## Liver metabolites of SPF-colonized versus germ-free mice at 12 weeks

Liver was taken from mice carrying a complex specific-pathogen-free (SPF) microbiota and from germ-free mice, including both sexes. Polar metabolites were measured by targeted HILIC LC-MS in negative mode.

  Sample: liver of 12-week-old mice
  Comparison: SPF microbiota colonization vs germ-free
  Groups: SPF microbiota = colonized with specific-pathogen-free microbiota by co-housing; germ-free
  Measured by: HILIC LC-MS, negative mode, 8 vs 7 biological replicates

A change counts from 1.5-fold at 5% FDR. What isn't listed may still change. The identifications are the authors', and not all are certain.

Of 121 compounds compared, 3 were higher and 2 lower in “SPF microbiota” than in “germ-free”.

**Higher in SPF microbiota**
Ophthalmic acid: 3.3x, 8/8 agree; UDP-glucose: 2.2x, 8/8 agree.

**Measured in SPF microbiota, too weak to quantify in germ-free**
Indoxyl sulfate: 8/8 replicates.

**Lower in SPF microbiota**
N-Acetylglutamic acid: 2x, 8/8 agree; S-Adenosylhomocysteine: 1.6x, 8/8 agree.

Indoxyl sulfate is detected only in colonized livers. Gut bacteria make indole from tryptophan, and the host liver turns it into indoxyl sulfate. A few other metabolites also differ, by modest amounts.